# Cricetulus griseus H671_4g11745 (DNA-directed RNA polymerases I and III subunit RPAC2)

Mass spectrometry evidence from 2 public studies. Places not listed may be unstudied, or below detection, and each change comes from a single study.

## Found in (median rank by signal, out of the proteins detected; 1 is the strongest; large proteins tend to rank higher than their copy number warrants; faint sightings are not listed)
  CHO-K1 cells  no. 2300 of 5000 (2 studies, 1700 to 2900)
  CHO-K1GS cells  no. 2700 of 4700 (1 study)

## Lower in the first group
  stationary phase (168 h) vs exponential growth phase (96 h) — non-antibody-producing CHO-K1GS cells grown in shake-flask culture — 1.5× (n=4)